## valS – Valine--tRNA ligase, Rhizobium favelukesii [W6RTB0]

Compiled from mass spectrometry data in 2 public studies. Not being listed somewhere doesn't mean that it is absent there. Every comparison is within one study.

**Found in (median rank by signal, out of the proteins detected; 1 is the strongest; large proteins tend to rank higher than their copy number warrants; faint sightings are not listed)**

• cultured cells: #370 of 3300 (1 study)

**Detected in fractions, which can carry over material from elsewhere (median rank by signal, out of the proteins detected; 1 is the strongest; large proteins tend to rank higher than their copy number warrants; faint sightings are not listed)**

• cultured cells, cytosol: #140 of 1800 (1 study)
• cultured cells, culture medium: #280 of 1000 (1 study)